Arabidopsis thaliana At2g01755 – DUF7734 domain-containing protein

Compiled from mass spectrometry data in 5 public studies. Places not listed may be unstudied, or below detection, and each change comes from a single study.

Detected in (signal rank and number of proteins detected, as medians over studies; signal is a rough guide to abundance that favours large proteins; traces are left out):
leaf [no. 1600 of 3700 (1 study)]
seedling [no. 2600 of 6200 (2 studies, 1900 to 3200)]
whole plant [no. 6600 of 10000 (1 study)]

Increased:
gnat7 knockout vs wild type — rosette leaves of 7-week-old Arabidopsis thaliana Col-0 plants grown in short days — 1.6× (n=4)

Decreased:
nitrogen starvation vs control with nitrogen — Arabidopsis thaliana Col-0 plants — 2.4× (n=4)
nitrogen starvation vs control with nitrogen, in atg7 knockout — Arabidopsis thaliana plants — 1.5× (n=4)
nitrogen starvation vs control with nitrogen, in atg8 nine-gene mutant — Arabidopsis thaliana plants — 1.5× (n=4)